Cysteine proteinase (C6TFM1) in Glycine max

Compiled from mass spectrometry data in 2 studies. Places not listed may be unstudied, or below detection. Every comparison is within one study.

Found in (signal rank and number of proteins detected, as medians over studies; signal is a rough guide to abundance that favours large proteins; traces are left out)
- radicle  no. 470 of 3100 (1 study)
- root  no. 2300 of 5500 (1 study)

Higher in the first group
- 50 mM CaCl2 vs water — radicles of germinating soybean seeds — 1.6× (n=3)